== Aedes aegypti A0A0N8ES04 Ribosomal protein L15 ==

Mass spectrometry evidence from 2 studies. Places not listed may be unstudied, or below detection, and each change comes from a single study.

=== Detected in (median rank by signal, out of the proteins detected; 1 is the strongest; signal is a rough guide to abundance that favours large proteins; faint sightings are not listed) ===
  Aag-2 cells (Aedes aegypti with Chikungunya virus) | no. 7 of 1300 (1 study)
  Aag-2 cells | no. 13 of 1400 (1 study)
  larva | no. 480 of 860 (1 study)